# Drosophila melanogaster CG6983, isoform A (CG6983)

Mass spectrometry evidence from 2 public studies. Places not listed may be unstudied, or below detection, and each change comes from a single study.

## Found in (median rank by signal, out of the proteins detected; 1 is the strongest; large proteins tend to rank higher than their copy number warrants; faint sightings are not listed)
• whole body — no. 1900 of 3100 (1 study)
• S2R+ cells — no. 3000 of 4200 (1 study)

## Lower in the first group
• Drosophila S2R+ cells; Fl(2)d knockdown vs lacZ control knockdown: 1.8-fold (n=4)